# TGGT1_285510 – CHCH domain-containing protein, Toxoplasma gondii

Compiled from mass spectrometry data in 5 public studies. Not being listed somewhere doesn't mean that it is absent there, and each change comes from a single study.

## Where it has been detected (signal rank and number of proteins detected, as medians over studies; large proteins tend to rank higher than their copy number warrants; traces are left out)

  tachyzoites | rank 810 of 4400 (3 studies, 670 to 1300)
  cultured cells | rank 890 of 2600 (1 study)

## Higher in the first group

  Toxoplasma gondii infection vs uninfected — cultured human cells — quantified only in infected (n=6)